## Os05g0115900, Beta-hexosaminidase in Oryza sativa

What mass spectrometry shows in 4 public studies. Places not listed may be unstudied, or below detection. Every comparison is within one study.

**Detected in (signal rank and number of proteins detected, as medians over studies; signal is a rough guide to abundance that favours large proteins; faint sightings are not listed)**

shoot: #660 of 4300 (1 study)
shoot (Oryza sativa with Rhizoctonia solani): #720 of 4300 (1 study)
seedling: #1300 of 4200 (1 study)
leaf: #3300 of 8200 (2 studies, 970 to 5600)